## Felis catus FLII actin remodeling protein (FLII) [A0A337RTW3]

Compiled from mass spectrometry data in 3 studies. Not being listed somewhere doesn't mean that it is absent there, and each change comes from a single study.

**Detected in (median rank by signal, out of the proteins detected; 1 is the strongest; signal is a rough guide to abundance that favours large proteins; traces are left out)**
• renal cortex — rank 790 of 2600 (1 study)
• renal medulla — rank 850 of 2400 (1 study)
• connective tissue — rank 1200 of 1800 (1 study)
• oocytes — rank 1900 of 3200 (1 study)